# Homo sapiens SCD (Stearoyl-CoA desaturase) (entries 1 to 290 of 870)

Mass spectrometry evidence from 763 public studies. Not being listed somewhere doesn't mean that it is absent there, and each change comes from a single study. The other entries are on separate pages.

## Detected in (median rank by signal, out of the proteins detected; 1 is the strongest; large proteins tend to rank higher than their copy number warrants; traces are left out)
brown adipocytes; rank 180 of 3100 (1 study)
HGEK-16 gingival keratinocytes; rank 220 of 3100 (1 study)
neural stem cells; rank 380 of 8400 (2 studies, 260 to 500)
OV231 cells; rank 360 of 7200 (1 study)
colon organoids; rank 400 of 7500 (1 study)
SGBS preadipocytes; rank 240 of 2600 (1 study)
A549-ACE2 cells (Homo sapiens with Severe acute respiratory syndrome-related coronavirus); rank 380 of 5700 (1 study)
cultured adipocytes; rank 400 of 6000 (1 study)
intestinal organoid monolayers (Homo sapiens with microbial community); rank 410 of 6300 (1 study)
HGEK-16 gingival keratinocytes (Homo sapiens with Aggregatibacter aphrophilus with Aggregatibacter actinomycetemcomitans); rank 320 of 3300 (1 study)
intestinal epithelial cell monolayers; rank 500 of 5500 (1 study)
pluripotent stem cells; rank 570 of 5600 (1 study)
N/TERT-1 keratinocytes; rank 630 of 6900 (1 study)
granulosa cells; rank 520 of 4600 (3 studies, 150 to 590)
jejunal enteroids; rank 630 of 6700 (1 study)
HGEK-16 gingival keratinocytes (Homo sapiens with Aggregatibacter aphrophilus); rank 460 of 3300 (1 study)
neuroepithelial stem cells; rank 480 of 3200 (1 study)
colon cancer cells; rank 670 of 6100 (1 study)
adipocytes; rank 530 of 3700 (2 studies, 350 to 710)
KM12 cells; rank 720 of 6700 (1 study)
trophoblast stem cells; rank 680 of 5200 (2 studies, 330 to 1000)
CD8+ CAR-T cells; rank 780 of 6400 (1 study)
HGEK-16 gingival keratinocytes (Homo sapiens with Aggregatibacter actinomycetemcomitans); rank 560 of 3300 (1 study)
iPSC-derived cardiomyocyte differentiation culture; rank 660 of 4400 (1 study)
KYSE-270 cells; rank 940 of 8300 (1 study)
A549-ACE2 cells; rank 790 of 5700 (3 studies, 360 to 1400)
OV81.2 cells; rank 970 of 7200 (1 study)
OVCAR-3 cells; rank 1100 of 8700 (2 studies, 790 to 1400)
bronchial epithelial cells; rank 800 of 4600 (2 studies, 390 to 1200)
HT-29 cells; rank 1100 of 8300 (4 studies, 470 to 1700)
Flp-In T-REx 293 cells; rank 1100 of 8300 (1 study)
VM-Cub-1 cells; rank 600 of 2400 (1 study)
hepatocyte spheroids; rank 700 of 3200 (3 studies, 630 to 1000)
OMM2.5 cells; rank 720 of 3400 (1 study)
iPSC-derived cardiomyocytes; rank 1000 of 6400 (4 studies, 360 to 2300)
CuFi-5 cells; rank 770 of 3700 (1 study)
prostate cancer organoids; rank 1100 of 7100 (1 study)
A549-hACE2 cells; rank 1000 of 6700 (1 study)
Huh7 cells (Homo sapiens with Severe acute respiratory syndrome coronavirus 2); rank 1100 of 7600 (1 study)
trophectoderm-like cells; rank 1200 of 8600 (1 study)
fibroblasts; rank 920 of 5000 (2 studies, 840 to 1000)
bone marrow mesenchymal stem cells; rank 1100 of 7100 (1 study)
CD4+ CAR-T cells; rank 950 of 5100 (1 study)
SK-MEL-147 cells; rank 1200 of 8000 (1 study)
GAMG cells; rank 1200 of 7000 (2 studies, 800 to 1500)
differentiated neural progenitor cells; rank 1100 of 5900 (1 study)
liver sinusoidal endothelial cells; rank 1200 of 6800 (1 study)
A673 cells; rank 1100 of 5900 (2 studies, 730 to 1500)
prostate cancer cells; rank 1300 of 8400 (2 studies, 1200 to 1500)
BLM cells; rank 1300 of 7700 (1 study)
BT12 cells; rank 710 of 2400 (1 study)
limbal epithelial stem cells; rank 960 of 4100 (1 study)
MKN45 cells; rank 760 of 2400 (1 study)
enteroids; rank 1200 of 6300 (1 study)
SK-HEP-1 cells; rank 940 of 3600 (1 study)
induced pluripotent stem cells; rank 1300 of 7300 (18 studies, middle half 1000 to 1800)
NUGC-4 cells; rank 760 of 2300 (1 study)
Huh7 cells; rank 1300 of 7000 (12 studies, middle half 990 to 1500)
HCT116 cells; rank 1200 of 5700 (26 studies, middle half 840 to 1900)
bladder cancer cell lines; rank 1100 of 4900 (1 study)
embryonic stem cells; rank 1400 of 7100 (6 studies, 800 to 2800)
KGN cells; rank 1100 of 4100 (3 studies, 860 to 1800)
cholangiocytes; rank 1400 of 7500 (1 study)
HFFF-TERT fibroblasts (Homo sapiens with human cytomegalovirus); rank 1300 of 5800 (1 study)
SW1463 cells; rank 1600 of 8600 (1 study)
LS174T cells; rank 1200 of 4700 (2 studies, 230 to 2100)
MOLM-13 cells; rank 1500 of 7600 (2 studies, 1400 to 1600)
H1944 cells; rank 880 of 2700 (1 study)
A549-hACE2 cells (Homo sapiens with Severe acute respiratory syndrome coronavirus 2); rank 1400 of 6700 (1 study)
low-grade serous ovarian cancer cells; rank 1000 of 3400 (1 study)
IMR-90 cells; rank 1500 of 7500 (1 study)
LUHMES cells; rank 1200 of 4700 (2 studies, 920 to 1500)
bronchial epithelial cells (Homo sapiens with Severe acute respiratory syndrome-related coronavirus); rank 1300 of 5400 (1 study)
gingival fibroblasts (Homo sapiens with Human alphaherpesvirus 1); rank 1300 of 5200 (1 study)
HepG2 cells; rank 1400 of 6000 (20 studies, middle half 860 to 2200)
glioma stem cells; rank 1600 of 8500 (2 studies, 1300 to 2000)
iPSC-derived astrocytes (Homo sapiens with JC polyomavirus); rank 1600 of 7600 (1 study)
neural progenitor cells; rank 1500 of 7300 (3 studies, 1000 to 2100)
GP2d cells; rank 1400 of 6200 (1 study)
GSC456 glioblastoma stem cells; rank 1500 of 7000 (1 study)
COR-L24 cells; rank 1700 of 8500 (1 study)
melanoma cells; rank 1600 of 7400 (1 study)
OMM2.3 cells; rank 1000 of 3300 (1 study)
T47D cells; rank 1100 of 3800 (5 studies, 440 to 1900)
Huh7 cells (Homo sapiens with SARS coronavirus); rank 1500 of 6500 (1 study)
stem cell-derived cerebral organoids; rank 1400 of 5600 (1 study)
HaCaT cells; rank 1600 of 7100 (4 studies, 880 to 1700)
Ramos cells; rank 1400 of 5400 (4 studies, 1100 to 3500)
HAP1 cells; rank 1600 of 7100 (10 studies, middle half 1100 to 2100)
DLD-1 cells; rank 1600 of 6600 (5 studies, 1300 to 2400)
tumor pericytes; rank 1400 of 5600 (1 study)
SCC13 cells; rank 1300 of 4400 (1 study)
451Lu cells; rank 1200 of 4000 (1 study)
monocyte-derived macrophages; rank 1400 of 5100 (4 studies, 1000 to 2500)
MCF7 and T47D cells; rank 1700 of 7400 (1 study)
MCF-7 cells; rank 1400 of 4600 (26 studies, middle half 760 to 2100)
SK-MEL-2 cells; rank 1600 of 6600 (1 study)
SK-MEL-28 cells; rank 2100 of 11000 (1 study)
MCF10A cells; rank 1700 of 6800 (6 studies, 490 to 2300)
iPSC-derived midbrain progenitor cells; rank 1700 of 6700 (1 study)
iPSC-derived midbrain dopaminergic neurons; rank 1700 of 6800 (2 studies)
bronchial epithelial cells (Homo sapiens with Severe acute respiratory syndrome coronavirus 2); rank 1500 of 5400 (1 study)
NCI-H1975 cells; rank 1500 of 5500 (2 studies, 1300 to 1800)
ARPE-19 cells; rank 1900 of 8300 (1 study)
keratinocytes; rank 1300 of 4100 (4 studies, 700 to 2900)
A549-ACE2 cells (Homo sapiens with Severe acute respiratory syndrome coronavirus 2); rank 1600 of 5700 (3 studies, 450 to 1700)
subcutaneous adipose tissue; rank 1300 of 3900 (3 studies, 870 to 2900)
ERα-CALUX cells; rank 1500 of 4700 (1 study)
C-28/I2 cells; rank 1300 of 3800 (1 study)
intracellular in epithelial cells (Pseudomonas aeruginosa with Homo sapiens); rank 1400 of 4200 (1 study)
N/TERT keratinocytes; rank 1500 of 4700 (1 study)
U251 cells; rank 1600 of 5400 (3 studies, 1600 to 2600)
microglia; rank 1900 of 7200 (1 study)
BEAS-2B cells; rank 1600 of 5100 (2 studies, 1100 to 2100)
hESC-derived organoids; rank 1900 of 7200 (1 study)
Huh7 cells (Homo sapiens with Dengue virus); rank 960 of 1800 (1 study)
HBEC3-KT cells; rank 1500 of 4600 (1 study)
BxPC-3 cells; rank 1300 of 3300 (3 studies, 1200 to 1500)
LGG275 astrocytoma cells; rank 1600 of 5300 (1 study)
naive pluripotent stem cells; rank 1500 of 4300 (1 study)
HFFF-TERT fibroblasts; rank 1900 of 6900 (2 studies, 1700 to 2100)
iPSC-derived neurons; rank 1900 of 6800 (6 studies, 360 to 4100)
Calu-3 cells; rank 2000 of 7400 (2 studies, 1300 to 2700)
293T cells (Homo sapiens with Severe acute respiratory syndrome coronavirus 2); rank 2000 of 7600 (1 study)
kidney tubular epithelial cells; rank 2200 of 9200 (1 study)
MEL202 R625G-DEG cells; rank 2000 of 7900 (1 study)
gastric cancer cell lines; rank 2000 of 7500 (1 study)
RD cells; rank 2000 of 7700 (2 studies, 1500 to 2600)
CHME3 cells; rank 1400 of 3800 (1 study)
blastocyst; rank 1800 of 5800 (1 study)
KM12C cells; rank 1900 of 6800 (1 study)
HPAC cells; rank 1800 of 6100 (1 study)
H4 cells; rank 1700 of 5100 (1 study)
Jurkat cells; rank 1900 of 6500 (8 studies, middle half 1700 to 2500)
IGROV1 cells; rank 1700 of 5200 (1 study)
RPMI-8226 cells; rank 1900 of 6200 (2 studies, 980 to 2700)
pancreatic cancer cells; rank 1800 of 5900 (2 studies, 1400 to 2200)
OCI-AML3 cells; rank 1500 of 4100 (1 study)
LPS141 cells; rank 1900 of 6600 (1 study)
SW620 cells; rank 2000 of 6800 (3 studies, 1400 to 4900)
Mast97 cells; rank 2200 of 8700 (1 study)
H441 cells; rank 1800 of 5500 (2 studies, 1700 to 1900)
A549 cells; rank 1900 of 6400 (25 studies, middle half 1600 to 2300)
293T cells; rank 2100 of 7600 (1 study)
UM-UC-3 cells; rank 1600 of 4100 (2 studies, 1100 to 2000)
EBC-1 cells; rank 2000 of 7100 (1 study)
liver spheroids; rank 1900 of 5900 (1 study)
T24 cells; rank 1900 of 6400 (2 studies, 1900 to 2000)
U-87 MG cells; rank 2100 of 7400 (3 studies, 200 to 2300)
HT-1080 cells; rank 1700 of 5000 (5 studies, 750 to 3600)
PEO1 cells; rank 2000 of 6300 (1 study)
A2780 cells; rank 2100 of 7300 (3 studies, 1100 to 4900)
MelJuSo cells; rank 2000 of 6700 (1 study)
1411H cells; rank 1100 of 2100 (1 study)
BT-549 cells; rank 2100 of 7000 (3 studies, 670 to 2800)
HCC1937 cells; rank 1600 of 4100 (1 study)
UPMM2 cells; rank 1400 of 3000 (1 study)
iPSC-derived cardiac cells; rank 2100 of 6800 (1 study)
22Rv1 cells; rank 1900 of 6000 (5 studies, 1500 to 4400)
A431 cells; rank 2000 of 6200 (4 studies, 870 to 2500)
BE(2)-C cells; rank 2200 of 7400 (1 study)
iPSC-derived astrocytes; rank 2200 of 6900 (3 studies, 1900 to 2400)
A375R cells; rank 2000 of 5600 (1 study)
MAST109 cells; rank 2400 of 8700 (1 study)
trophectoderm stem cells; rank 1400 of 3000 (1 study)
SW480 cells; rank 2200 of 6900 (5 studies, 1500 to 5200)
U937 cells; rank 2000 of 5800 (5 studies, 1400 to 3400)
HEK293 cells; rank 2200 of 6900 (35 studies, middle half 1700 to 3000)
OKF6/TERT1 cells; rank 1700 of 4100 (1 study)
HFE145 cells; rank 1300 of 2400 (1 study)
AC16 cells; rank 2200 of 6500 (2 studies, 1400 to 2900)
HSC-6 cells; rank 1500 of 3200 (1 study)
olfactory neuroepithelial cells; rank 1500 of 2900 (1 study)
K562 cells; rank 2300 of 7000 (15 studies, middle half 2100 to 3100)
MDA-MB-231 cells; rank 2400 of 7700 (7 studies, 1300 to 5900)
NT2-D1 cells; rank 1900 of 4800 (1 study)
A549 cells (Homo sapiens with Simian adenovirus Y25 with Severe acute respiratory syndrome coronavirus 2); rank 2200 of 6400 (1 study)
H1688 cells; rank 1300 of 2200 (1 study)
NUGC cells; rank 1300 of 2200 (1 study)
cultured cancer cells; rank 2500 of 8300 (1 study)
MIA PaCa-2 cells; rank 2100 of 5600 (10 studies, middle half 1500 to 2900)
MFM223 and MDA-MB-231 cells; rank 2300 of 6900 (1 study)
MKN cells; rank 1300 of 2200 (1 study)
Caco-2 cells; rank 2100 of 5700 (4 studies, 1000 to 2800)
HSB-2 cells; rank 1600 of 3300 (1 study)
T-REx-293 cells; rank 2400 of 7100 (2 studies, 1800 to 2900)
OE33 cells; rank 2100 of 5500 (1 study)
hepatic stellate cells; rank 2300 of 6400 (1 study)
pancreatic cancer cell lines; rank 1700 of 3500 (1 study)
HaCaT cells (Homo sapiens with Human alphaherpesvirus 1); rank 2200 of 5800 (1 study)
U2OS cells; rank 2300 of 6500 (14 studies, middle half 1600 to 3200)
HPAF-II cells; rank 1500 of 2700 (3 studies, 1100 to 1800)
pancreatic β-like cell spheroids; rank 1400 of 2400 (1 study)
ChiPS4 cells; rank 1800 of 3900 (1 study)
colorectal cancer organoids; rank 2300 of 6300 (2 studies, 1600 to 3000)
3D bone model; rank 1700 of 3300 (1 study)
DU145 cells; rank 2300 of 6200 (2 studies, 2200 to 2300)
BT40 cells; rank 2000 of 4600 (1 study)
visceral adipose tissue; rank 1400 of 2400 (2 studies, 1200 to 1700)
dermal fibroblasts; rank 2400 of 6400 (3 studies, 1300 to 4000)
HPDE cells; rank 1500 of 2500 (1 study)
Huh7 cells (Homo sapiens with Poliovirus); rank 1200 of 1800 (1 study)
H460 cells; rank 2400 of 6500 (1 study)
HEK293T cells; rank 2300 of 5800 (31 studies, middle half 1500 to 2800)
NCI-H2030 cells; rank 2200 of 5600 (2 studies, 1600 to 2900)
cervical squamous cell carcinoma cells; rank 2400 of 6300 (1 study)
embryoid bodies; rank 2500 of 7200 (1 study)
WM239A cells; rank 2500 of 7200 (1 study)
SU.86.86 cells; rank 2700 of 7900 (1 study)
A-498 cells; rank 2600 of 7400 (1 study)
Calu-3 cells (Homo sapiens with Severe acute respiratory syndrome coronavirus 2); rank 2600 of 7400 (4 studies, 350 to 4000)
cytotrophoblast progenitor cells; rank 1600 of 2900 (1 study)
A549 cells (Homo sapiens with Severe acute respiratory syndrome coronavirus 2); rank 1800 of 3600 (3 studies, 1200 to 1900)
HepaRG cells; rank 1500 of 2400 (1 study)
T-ALL cells; rank 2600 of 7500 (1 study)
NCI-H292 cells; rank 2300 of 6000 (1 study)
H1299 cells; rank 2600 of 7300 (3 studies, 910 to 2700)
SNU-387 cells; rank 2400 of 6300 (2 studies, 1700 to 3200)
CD4+ T cells; rank 2700 of 7700 (2 studies, 1000 to 4400)
prostate tumor orthograft (Homo sapiens with Mus musculus); rank 1700 of 3100 (1 study)
RT-112 cells; rank 1600 of 2600 (1 study)
brain organoids (Homo sapiens with Oropouche virus); rank 2200 of 5200 (1 study)
MOLT-16 cells; rank 1800 of 3400 (1 study)
HCT-15 cells; rank 2400 of 5900 (2 studies, 1900 to 2900)
NCI-H838 cells; rank 1800 of 3100 (1 study)
placenta barrier model; rank 2600 of 7000 (1 study)
osteosarcoma cells; rank 2700 of 7100 (1 study)
iPSC-derived neural cells; rank 2900 of 8300 (1 study)
KM12SM cells; rank 2600 of 6700 (1 study)
MV4-11 cells; rank 2600 of 6300 (4 studies, 1700 to 2600)
cerebral organoids; rank 2700 of 7200 (4 studies, 610 to 5000)
HFFF-TERT fibroblasts (Homo sapiens with Vaccinia virus); rank 2700 of 6900 (2 studies, 2200 to 3200)
UPMM3 cells; rank 1800 of 3200 (1 study)
pancreatic stellate cells; rank 2100 of 4200 (1 study)
iPSC-derived neuronal cells; rank 2800 of 7600 (1 study)
1BR3-hTERT cells; rank 2800 of 7400 (1 study)
Ishikawa cells; rank 2400 of 5400 (2 studies, 920 to 3800)
stem cell-derived islets; rank 2200 of 4700 (1 study)
brainstem; rank 2100 of 4000 (1 study)
lymphoma cell lines; rank 3100 of 9100 (1 study)
iPS cells; rank 2200 of 4300 (3 studies, 1100 to 2400)
LNCaP cells; rank 2600 of 6300 (5 studies, 1300 to 3100)
LS180 cells; rank 3400 of 11000 (1 study)
olfactory bulb; rank 1900 of 3300 (1 study)
induced neurons; rank 2700 of 6700 (4 studies, 2000 to 6300)
Capan-2 cells; rank 2000 of 3700 (2 studies, 1300 to 2700)
BeWo b30 cells; rank 2100 of 4000 (1 study)
OPM-2 cells; rank 3000 of 8100 (1 study)
SCC-25 cells; rank 1900 of 3300 (1 study)
hepatocytes; rank 2100 of 3800 (6 studies, 680 to 2400)
RCC4 cells; rank 2700 of 6300 (1 study)
HPNE cells; rank 2300 of 4900 (1 study)
SUIT-2 cells; rank 1700 of 2500 (1 study)
SK-OV-3 cells; rank 2300 of 4800 (1 study)
92-1 cells; rank 1800 of 2900 (1 study)
HEK293 Flp-In cells; rank 3100 of 8400 (1 study)
cortical organoids; rank 2400 of 4900 (3 studies, 2300 to 3100)
CaOV3 cells; rank 2400 of 5000 (1 study)
HepAD38 cells; rank 2300 of 4400 (1 study)
QBI-293 cells; rank 2900 of 7000 (1 study)
Panc 10.05 cells; rank 2500 of 5500 (1 study)
diffuse intrinsic pontine glioma cells; rank 2100 of 3800 (1 study)
telencephalic organoids; rank 2700 of 5900 (1 study)
SH-SY5Y cells; rank 3100 of 8100 (8 studies, middle half 2800 to 3900)
pancreatic duct-like organoids; rank 2300 of 4200 (1 study)
soleus muscle; rank 2600 of 5800 (1 study)
urothelial cells (Homo sapiens with BK polyomavirus); rank 3000 of 7500 (1 study)
SeAx cells; rank 2100 of 3500 (1 study)
SUM159PT cells; rank 2600 of 5500 (3 studies, 2300 to 2900)
SCaBER cells; rank 2600 of 5400 (1 study)
THP-1 cells; rank 2800 of 6100 (8 studies, middle half 2000 to 3600)
PL-21 cells; rank 2700 of 5700 (1 study)
urothelial cells; rank 3100 of 7500 (1 study)
patient-derived tumoroids; rank 2900 of 6600 (1 study)
U1 cells (Homo sapiens with Human immunodeficiency virus 1); rank 2900 of 6400 (1 study)
SET-2 cells; rank 2800 of 5900 (1 study)
SK-N-BE(2)-C cells; rank 2500 of 4700 (1 study)
Huh7 cells (Homo sapiens with MERS coronavirus); rank 3000 of 6900 (1 study)
PC-3 cells; rank 3000 of 6900 (7 studies, 420 to 4400)
AGS cells; rank 2700 of 5300 (3 studies, 2600 to 2700)
KG-1 cells; rank 2900 of 6000 (1 study)
K029A cells; rank 2900 of 6300 (1 study)
iPSC-derived macrophages; rank 3500 of 9100 (1 study)
lung microvascular endothelial cells; rank 2500 of 4600 (1 study)
NIH:OVCAR-3 cells; rank 2600 of 4900 (1 study)
foreskin fibroblasts; rank 2700 of 5100 (2 studies, 1700 to 3600)
OCI-AML2 cells; rank 2700 of 5200 (2 studies, 2100 to 3400)
Caco-2 cells (Homo sapiens with Severe acute respiratory syndrome coronavirus 2); rank 2700 of 5200 (3 studies, 2500 to 3300)
Tig120 fibroblasts; rank 2200 of 3500 (1 study)
SK-N-BE(2) cells; rank 2800 of 5600 (1 study)